== Pseudomonas aeruginosa pcoA (Copper resistance protein A) [A0A0H2Z9A0] ==

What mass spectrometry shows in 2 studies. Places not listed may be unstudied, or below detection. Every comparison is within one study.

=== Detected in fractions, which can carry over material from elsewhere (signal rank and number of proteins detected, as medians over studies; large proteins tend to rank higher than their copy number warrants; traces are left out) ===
* cultured cells, membranes  no. 67 of 430 (1 study)
* cultured cells, extracellular vesicles  no. 110 of 1200 (1 study)

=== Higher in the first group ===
* nutrient-replete growth vs 48 h nitrogen starvation — Pseudomonas aeruginosa UCBPP-PA14 cells in MOPS minimal medium — 2.8-fold (n=4)